PFKP (ATP-dependent 6-phosphofructokinase, platelet type), Oryctolagus cuniculus

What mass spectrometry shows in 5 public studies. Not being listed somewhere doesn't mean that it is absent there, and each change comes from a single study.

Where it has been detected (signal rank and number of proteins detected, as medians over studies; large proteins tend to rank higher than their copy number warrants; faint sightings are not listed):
- adipose-derived mesenchymal stem cells | no. 110 of 1800 (1 study)
- seminal plasma | no. 140 of 390 (1 study)
- liver (Oryctolagus cuniculus with Rabbit haemorrhagic disease virus) | no. 610 of 1200 (1 study)
- liver | no. 610 of 1100 (1 study)
- heart left ventricle | no. 2100 of 4300 (1 study)

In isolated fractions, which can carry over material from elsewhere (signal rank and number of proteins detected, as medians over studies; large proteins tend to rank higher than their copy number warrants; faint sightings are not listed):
- sperm, membranes | no. 73 of 680 (1 study)
- brain, extracellular vesicles | no. 140 of 1600 (1 study)